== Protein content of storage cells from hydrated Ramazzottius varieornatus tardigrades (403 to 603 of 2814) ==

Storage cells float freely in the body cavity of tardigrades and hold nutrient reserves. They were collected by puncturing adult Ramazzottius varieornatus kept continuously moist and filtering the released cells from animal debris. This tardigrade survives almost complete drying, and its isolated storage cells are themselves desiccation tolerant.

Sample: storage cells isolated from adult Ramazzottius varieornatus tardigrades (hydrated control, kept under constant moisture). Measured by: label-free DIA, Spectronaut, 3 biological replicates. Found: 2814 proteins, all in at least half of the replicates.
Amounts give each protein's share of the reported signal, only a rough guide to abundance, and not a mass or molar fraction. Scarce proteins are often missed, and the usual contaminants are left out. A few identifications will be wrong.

403. RvY_13323-1 – Chitin-binding type-2 domain-containing protein [A0A1D1VRI6]: 0.028%
404. RvY_18260-1 – MSP domain-containing protein [A0A1D1W540]: 0.028%
405. RvY_00406-1 – Uncharacterized protein [A0A1D1UGB4]: 0.028%
406. RvY_05552-1 – Succinate--CoA ligase [GDP-forming] subunit beta, mitochondrial [A0A1D1UZ19]: 0.028%
407. RvY_03892-1 – Thioredoxin domain-containing protein [A0A1D1UVB2]: 0.028%
408. RvY_04953-1 – Uncharacterized protein [A0A1D1UZ43]: 0.028%
409. RvY_01149-1 – T-complex protein 1 subunit delta [A0A1D1ULC8]: 0.028%
410. RvY_16585-1 – C-CAP/cofactor C-like domain-containing protein [A0A1D1W6G6]: 0.028%
411. RvY_18465-1 – ATP synthase F1 subunit epsilon [A0A1D1WBA4]: 0.028%
412. RvY_16824-1 – CAHS14 [A0A1D1VZY1]: 0.027%
413. RvY_12231-1 – Apple domain-containing protein [A0A1D1VIR9]: 0.027%
414. RvY_10490-1 – Glycosyltransferase N-terminal domain-containing protein [A0A1D1VCX8]: 0.027%
415. RvY_15091-1 – EF-hand domain-containing protein [A0A1D1W0N1]: 0.027%
416. RvY_00651-1 – Superoxide dismutase [Cu-Zn] [A0A1D1UKR0]: 0.027%
417. RvY_17380-1 – Asparagine--tRNA ligase, cytoplasmic [A0A1D1W1X4]: 0.027%
418. RvY_02210-1 – Transcription factor BTF3 [A0A1D1UJR5]: 0.027%
419. RvY_04622-1 – Gelsolin-like domain-containing protein [A0A1D1UYY0]: 0.027%
420. RvY_00377-1 – Very long-chain specific acyl-CoA dehydrogenase, mitochondrial [A0A1D1UJX8]: 0.027%
421. RvY_10260-1 – Spectrin beta chain [A0A1D1VL71]: 0.027%
422. RvY_05677-1 – SH3 domain-containing protein [A0A1D1V1G8]: 0.027%
423. RvY_08121-1 – Uncharacterized protein [A0A1D1V4M9]: 0.026%
424. RvY_16762-1 – Minor histocompatibility antigen H13 [A0A1D1W0B6]: 0.026%
425. RvY_14542-1 – Polyadenylate-binding protein [A0A1D1VTE2]: 0.026%
426. RvY_17292-1 – Mitochondrial pyruvate carrier [A0A1D1W1M0]: 0.026%
427. RvY_10182-1 – Tryptophan 2,3-dioxygenase [A0A1D1VE13]: 0.026%
428. RvY_08352-1 – Eukaryotic translation initiation factor 5B [A0A1D1V5I5]: 0.026%
429. RvY_03855-1 – Uncharacterized protein [A0A1D1UPJ0]: 0.026%
430. RvY_05197-1 – Uncharacterized protein [A0A1D1UU95]: 0.026%
431. RvY_04203-1 – Enoyl reductase (ER) domain-containing protein [A0A1D1UQV3]: 0.026%
432. RvY_13205-1 – FAD/NAD(P)-binding domain-containing protein [A0A1D1VVP5]: 0.026%
433. RvY_02313-1 – Uncharacterized protein [A0A1D1UN19]: 0.026%
434. RvY_10057-1 – glutathione transferase [A0A1D1VBI5]: 0.026%
435. RvY_13540-1 – T-complex protein 1 subunit alpha [A0A1D1VTG3]: 0.026%
436. RvY_06029-1 – Uncharacterized protein [A0A1D1V037]: 0.025%
437. RvY_02228-1 – Phosphoserine aminotransferase [A0A1D1UTL1]: 0.025%
438. RvY_09390-1 – Large ribosomal subunit protein uL4 C-terminal domain-containing protein [A0A1D1V998]: 0.025%
439. RvY_08855-1 – Dipeptidyl peptidase 3 [A0A1D1V7A5]: 0.025%
440. RvY_04610-1 – Nicotinamide/nicotinic acid mononucleotide adenylyltransferase 3 [A0A1D1USU4]: 0.025%
441. RvY_06743-1 – Neurotransmitter-gated ion-channel ligand-binding domain-containing protein [A0A1D1V301]: 0.025%
442. RvY_14245-1 – Uncharacterized protein [A0A1D1VSM1]: 0.025%
443. RvY_08135-1 – palmitoyl-CoA hydrolase [A0A1D1V4Q4]: 0.025%
444. RvY_01961-1 – Saposin B-type domain-containing protein [A0A1D1ULI9]: 0.025%
445. RvY_04273-1 – Profilin [A0A1D1UR28]: 0.025%
446. RvY_11899-1 – Uncharacterized protein [A0A1D1VQB8]: 0.025%
447. RvY_07065-1 – Glutamyl-tRNA synthetase [A0A1D1V3I5]: 0.025%
448. RvY_11195-1 – Vacuolar proton pump subunit B [A0A1D1VKR3]: 0.025%
449. RvY_01605-1 – Small ribosomal subunit protein uS9 [A0A1D1UH63]: 0.024%
450. RvY_07229-1 – Propionyl-CoA carboxylase alpha chain, mitochondrial [A0A1D1V9W7]: 0.024%
451. RvY_10814-1 – Fe2OG dioxygenase domain-containing protein [A0A1D1VE06]: 0.024%
452. RvY_07384-1 – Uncharacterized protein [A0A1D1V1Y9]: 0.024%
453. RvY_02514-1 – S-formylglutathione hydrolase [A0A1D1UK05]: 0.024%
454. RvY_01561-1 – SAHS3 [A0A1D1UKM2]: 0.024%
455. RvY_06803-1 – GDP-mannose 4,6 dehydratase [A0A1D1V9D7]: 0.024%
456. RvY_17140 – Vitellogenin domain-containing protein [A0A1D1W139]: 0.024%
457. RvY_05401 – Uncharacterized protein [A0A1D1UYJ2]: 0.024%
458. RvY_07712-1 – NADP-dependent oxidoreductase domain-containing protein [A0A1D1V3F8]: 0.024%
459. RvY_05886-1 – Uncharacterized protein [A0A1D1UX33]: 0.024%
460. RvY_00296-1 – CS domain-containing protein [A0A1D1UD94]: 0.024%
461. RvY_12984-1 – Uncharacterized protein [A0A1D1VTW0]: 0.024%
462. RvY_08150-1 – 40S ribosomal protein S24 [A0A1D1V9L2]: 0.024%
463. RvY_06692-1 – Epoxide hydrolase [A0A1D1V4V8]: 0.024%
464. RvY_05477-1 – H(+)-transporting two-sector ATPase [A0A1D1UVQ6]: 0.024%
465. RvY_17873-1 – EGF-like domain-containing protein [A0A1D1W3Q7]: 0.024%
466. RvY_17077-1 – Uncharacterized protein [A0A1D1W0W6]: 0.023%
467. RvY_05384-1 – Malate dehydrogenase [A0A1D1UYH4]: 0.023%
468. RvY_08975-1 – Coatomer subunit beta' [A0A1D1V7Q2]: 0.023%
469. RvY_18949-1 – Uncharacterized protein [A0A1D1W7N0]: 0.023%
470. RvY_00754-1 – phenylalanine 4-monooxygenase [A0A1D1UL27]: 0.023%
471. RvY_09412-1 – Dolichyl-diphosphooligosaccharide--protein glycosyltransferase 48 kDa subunit [A0A1D1VER8]: 0.023%
472. RvY_00690 – Sidoreflexin [A0A1D1UJW1]: 0.023%
473. RvY_04713-1 – Phosphotransferase [A0A1D1USK5]: 0.023%
474. RvY_10389-1 – Dehydrogenase/reductase SDR family member 1 [A0A1D1VKC6]: 0.023%
475. RvY_01314-1 – Uncharacterized protein [A0A1D1UQM0]: 0.023%
476. RvY_11007 – Uncharacterized protein [A0A1D1VEN8]: 0.023%
477. RvY_06405-1 – UBA domain-containing protein [A0A1D1V837]: 0.023%
478. RvY_06711-1 – Phosphatidylinositol transfer protein N-terminal domain-containing protein [A0A1D1V4X3]: 0.023%
479. RvY_06859-1 – Glycine cleavage system H protein [A0A1D1V2V1]: 0.023%
480. RvY_12098-1 – Uncharacterized protein [A0A1D1VR00]: 0.023%
481. RvY_16965-1 – Tyrosine--tRNA ligase [A0A1D1W6M2]: 0.023%
482. RvY_03747-1 – Glycine zipper domain-containing protein [A0A1D1UZB2]: 0.022%
483. RvY_03753-1 – phosphoglycerate mutase (2,3-diphosphoglycerate-independent) [A0A1D1UST7]: 0.022%
484. RvY_16760-1 – Uncharacterized protein [A0A1D1W6Z6]: 0.022%
485. RvY_13039-1 – Mannosylglycerate hydrolase MGH1-like glycoside hydrolase domain-containing protein [A0A1D1VLK7]: 0.022%
486. RvY_16589-1 – Small ribosomal subunit protein uS10 [A0A1D1W1P9]: 0.022%
487. RvY_04937-1 – Uncharacterized protein [A0A1D1UZ24]: 0.022%
488. RvY_13550-1 – Myosin motor domain-containing protein [A0A1D1VTG9]: 0.022%
489. RvY_15460-1 – Tubulin alpha chain [A0A1D1VWK4]: 0.022%
490. RvY_11101-1 – Uncharacterized protein [A0A1D1VNW9]: 0.022%
491. RvY_10160-1 – Peptidase C1A papain C-terminal domain-containing protein [A0A1D1VBU7]: 0.022%
492. RvY_07637-1 – Probable enoyl-CoA hydratase, mitochondrial [A0A1D1V5H7]: 0.022%
493. RvY_07482-1 – Nucleoside diphosphate kinase [A0A1D1V8F2]: 0.022%
494. RvY_17197-1 – CAP-Gly domain-containing protein [A0A1D1W5A9]: 0.022%
495. RvY_03938-1 – GH18 domain-containing protein [A0A1D1UZX0]: 0.021%
496. RvY_15913-1 – Major facilitator superfamily (MFS) profile domain-containing protein [A0A1D1VWK5]: 0.021%
497. RvY_01448-1 – Dehydrogenase/reductase SDR family member 1 [A0A1D1UGC3]: 0.021%
498. RvY_11117-1 – PPM-type phosphatase domain-containing protein [A0A1D1VF16]: 0.021%
499. RvY_14055-1 – COP9 signalosome complex subunit 4 [A0A1D1VRQ5]: 0.021%
500. RvY_18960-1 – Aspartate aminotransferase [A0A1D1W915]: 0.021%
501. RvY_18073-1 – methylmalonyl-CoA mutase [A0A1D1W532]: 0.021%
502. RvY_01622-1 – Coatomer subunit gamma [A0A1D1URN3]: 0.021%
503. RvY_12010-1 – Complement component 1 Q subcomponent-binding protein, mitochondrial [A0A1D1VMB3]: 0.021%
504. RvY_04221-1 – Cathepsin propeptide inhibitor domain-containing protein [A0A1D1UWN4]: 0.021%
505. RvY_05708-1 – Dihydropteridine reductase [A0A1D1UVY8]: 0.021%
506. RvY_15965-1 – MIT domain-containing protein [A0A1D1W4M1]: 0.021%
507. RvY_15699-1 – Proteasome subunit alpha type [A0A1D1VVV4]: 0.021%
508. RvY_07242-1 – Nidogen-1 [A0A1D1V1E2]: 0.021%
509. RvY_10443-1 – Carboxypeptidase [A0A1D1VLS9]: 0.021%
510. RvY_08856-1 – Translocon-associated protein subunit delta [A0A1D1VBX7]: 0.02%
511. RvY_01969-1 – NADH dehydrogenase [ubiquinone] 1 subunit C2 [A0A1D1UTB4]: 0.02%
512. RvY_08978-1 – Ubiquitin carboxyl-terminal hydrolase [A0A1D1VCC8]: 0.02%
513. RvY_18492-1 – Gamma-glutamyltransferase [A0A1D1W5Y9]: 0.02%
514. RvY_06383 – Uncharacterized protein [A0A1D1UYY5]: 0.02%
515. RvY_15827-1 – Cytochrome P450 [A0A1D1VXR2]: 0.02%
516. RvY_10965-1 – Pentatricopeptide repeat-containing protein 2, mitochondrial [A0A1D1VEL0]: 0.02%
517. RvY_16579-2 – Glycine zipper domain-containing protein [A0A1D1W1P0]: 0.02%
518. RvY_14073 – Fe2OG dioxygenase domain-containing protein [A0A1D1VRT1]: 0.02%
519. RvY_01158-1 – Uncharacterized protein [A0A1D1UQ27]: 0.02%
520. RvY_14593-1 – Putative auto-transporter adhesin head GIN domain-containing protein [A0A1D1VRY5]: 0.02%
521. RvY_15849-1 – Ras-related protein Rab-14 [A0A1D1W466]: 0.019%
522. RvY_16180 – Chitin-binding type-2 domain-containing protein [A0A1D1VXJ4]: 0.019%
523. RvY_18605-1 – 40S ribosomal protein S7 [A0A1D1W6E3]: 0.019%
524. RvY_04151-1 – Protein alan shepard [A0A1D1UQK1]: 0.019%
525. RvY_05702 – Paraoxonase [A0A1D1UYY3]: 0.019%
526. RvY_00769-1 – Uncharacterized protein [A0A1D1UNQ9]: 0.019%
527. RvY_05096-1 – T-complex protein 1 subunit epsilon [A0A1D1UTY5]: 0.019%
528. RvY_18076-1 – 26S proteasome non-ATPase regulatory subunit 2 [A0A1D1WAK8]: 0.019%
529. RvY_17075-1 – type I protein arginine methyltransferase [A0A1D1W0V5]: 0.019%
530. RvY_00409-1 – Cytochrome b561 domain-containing protein [A0A1D1UML5]: 0.019%
531. RvY_09369-1 – Hsp90 chaperone protein kinase-targeting subunit [A0A1D1VB96]: 0.019%
532. RvY_11102-1 – Malate dehydrogenase [A0A1D1VF15]: 0.019%
533. RvY_00774-1 – C-type lectin domain-containing protein [A0A1D1UEV0]: 0.019%
534. RvY_15007-1 – FAS1 domain-containing protein [A0A1D1VUR5]: 0.019%
535. RvY_09993-1 – 26S proteasome regulatory subunit 8 [A0A1D1VK98]: 0.019%
536. RvY_10040-1 – glutathione transferase [A0A1D1VJ81]: 0.019%
537. RvY_06178-1 – PITH domain-containing protein [A0A1D1V7C1]: 0.018%
538. RvY_18424-1 – Uncharacterized protein [A0A1D1WB81]: 0.018%
539. RvY_02615-1 – Expansin-like EG45 domain-containing protein [A0A1D1UP28]: 0.018%
540. RvY_14075-1 – Eukaryotic translation initiation factor 3 subunit A [A0A1D1VQ38]: 0.018%
541. RvY_00459 – Uncharacterized protein [A0A1D1UCU9]: 0.018%
542. RvY_11908-1 – MATH domain-containing protein [A0A1D1VK29]: 0.018%
543. RvY_00770-1 – Bulb-type lectin domain-containing protein [A0A1D1UDX9]: 0.018%
544. RvY_09008-1 – Medium-chain specific acyl-CoA dehydrogenase, mitochondrial [A0A1D1V7U5]: 0.018%
545. RvY_09960-1 – 10 kDa heat shock protein, mitochondrial [A0A1D1VGI4]: 0.018%
546. RvY_09404-1 – Ribosomal protein L15 [A0A1D1VIB9]: 0.018%
547. RvY_05189-1 – mannose-1-phosphate guanylyltransferase [A0A1D1UU68]: 0.018%
548. RvY_15566 – Bifunctional purine biosynthesis protein ATIC [A0A1D1W3B4]: 0.018%
549. RvY_12865-1 – UDP-glucose 4-epimerase [A0A1D1VKY0]: 0.018%
550. RvY_17337-1 – glutathione transferase [A0A1D1W277]: 0.018%
551. RvY_05313-1 – 60S ribosomal protein L29 [A0A1D1UXP6]: 0.018%
552. RvY_05615-1 – 10-formyltetrahydrofolate dehydrogenase [A0A1D1UW71]: 0.018%
553. RvY_16375-1 – Uncharacterized protein [A0A1D1VZI1]: 0.017%
554. RvY_16011-1 – SAM domain-containing protein [A0A1D1VZY2]: 0.017%
555. RvY_12702-1 – Alanine--glyoxylate aminotransferase 2, mitochondrial [A0A1D1VKF4]: 0.017%
556. RvY_00244 – Titin [A0A1D1UD13]: 0.017%
557. RvY_10536-1 – UDP-glucuronosyltransferase [A0A1D1VF61]: 0.017%
558. RvY_15380 – FABP5 [A0A1D1VY07]: 0.017%
559. RvY_07001-1 – Peptidase M13 C-terminal domain-containing protein [A0A1D1V5R9]: 0.017%
560. RvY_07700 – Diphosphomevalonate decarboxylase [A0A1D1V649]: 0.017%
561. RvY_03518-1 – LysM domain-containing protein [A0A1D1UNC8]: 0.017%
562. RvY_16013-1 – Saccharopine dehydrogenase NADP binding domain-containing protein [A0A1D1VWX5]: 0.017%
563. RvY_15494-1 – Spectrin beta chain [A0A1D1VWP1]: 0.017%
564. RvY_15940-1 – Short-chain specific acyl-CoA dehydrogenase, mitochondrial [A0A1D1VWP6]: 0.017%
565. RvY_04623 – Attacin C-terminal domain-containing protein [A0A1D1V272]: 0.017%
566. RvY_15428-1 – OCIA domain-containing protein [A0A1D1VY63]: 0.017%
567. RvY_07173-1 – Methylcrotonoyl-CoA carboxylase subunit alpha, mitochondrial [A0A1D1V4E1]: 0.017%
568. RvY_07179-1 – Ig-like domain-containing protein [A0A1D1V1G1]: 0.017%
569. RvY_07142-1 – Lysine--tRNA ligase [A0A1D1V1B6]: 0.017%
570. RvY_04358-1 – Peptidyl-prolyl cis-trans isomerase [A0A1D1URD4]: 0.017%
571. RvY_04755-1 – 6-phosphofructo-2-kinase domain-containing protein [A0A1D1UZD3]: 0.017%
572. RvY_01302 – Peptide-N-glycosidase F N-terminal domain-containing protein [A0A1D1UFU2]: 0.017%
573. RvY_05835-1 – Uncharacterized protein [A0A1D1UWF1]: 0.017%
574. RvY_12827-1 – NADH dehydrogenase [ubiquinone] 1 beta subcomplex subunit 11, mitochondrial [A0A1D1VKU0]: 0.016%
575. RvY_13534-1 – Aconitate hydratase, mitochondrial [A0A1D1VN69]: 0.016%
576. RvY_11118-1 – Sorting nexin-2 [A0A1D1VHH7]: 0.016%
577. RvY_09961-1 – Citrate synthase [A0A1D1VK56]: 0.016%
578. RvY_00618-1 – Uncharacterized protein [A0A1D1UEB5]: 0.016%
579. RvY_12864-1 – Laminin subunit alpha [A0A1D1VTH3]: 0.016%
580. RvY_07161 – alanine transaminase [A0A1D1V683]: 0.016%
581. RvY_09665-1 – Sorting nexin [A0A1D1VEM5]: 0.016%
582. RvY_15951-1 – Ribosomal protein L19 [A0A1D1VXS8]: 0.016%
583. RvY_17573-1 – EF-hand domain-containing protein [A0A1D1W2K3]: 0.016%
584. RvY_09527-1 – ribose-5-phosphate isomerase [A0A1D1VE74]: 0.016%
585. RvY_10497-1 – Peptidase metallopeptidase domain-containing protein [A0A1D1VCY7]: 0.016%
586. RvY_11859-1 – GTP-binding nuclear protein [A0A1D1VHI4]: 0.016%
587. RvY_15560-1 – Uncharacterized protein [A0A1D1VYK0]: 0.016%
588. RvY_07658-1 – AMP-dependent synthetase/ligase domain-containing protein [A0A1D1VBB9]: 0.016%
589. RvY_17173-1 – Uncharacterized protein [A0A1D1W188]: 0.016%
590. RvY_10894-1 – SOD_CuZN14 [A0A1D1VGQ4]: 0.016%
591. RvY_10522-1 – Methyltransferase type 11 domain-containing protein [A0A1D1VD04]: 0.016%
592. RvY_00710-1 – EF-hand domain-containing protein [A0A1D1UDQ4]: 0.016%
593. RvY_03890-1 – GST C-terminal domain-containing protein [A0A1D1UT42]: 0.016%
594. RvY_03275-1 – Glutaredoxin-related protein 5, mitochondrial [A0A1D1UMJ3]: 0.015%
595. RvY_02526 – Troponin T [A0A1D1UKS4]: 0.015%
596. RvY_07013-1 – Uncharacterized protein [A0A1D1V0L7]: 0.015%
597. RvY_15491-1 – Alpha-amylase [A0A1D1VYC6]: 0.015%
598. RvY_05932-1 – VOC domain-containing protein [A0A1D1UZS2]: 0.015%
599. RvY_03433-1 – RuvB-like helicase [A0A1D1URU1]: 0.015%
600. RvY_00281-1 – Cytochrome P450 [A0A1D1UGD6]: 0.015%
601. RvY_01564-1 – Casein kinase substrate phosphoprotein PP28 domain-containing protein [A0A1D1US22]: 0.015%
602. RvY_04718-1 – RRM domain-containing protein [A0A1D1USL6]: 0.015%
603. RvY_10255-1 – RNA transcription, translation and transport factor protein [A0A1D1VJY0]: 0.015%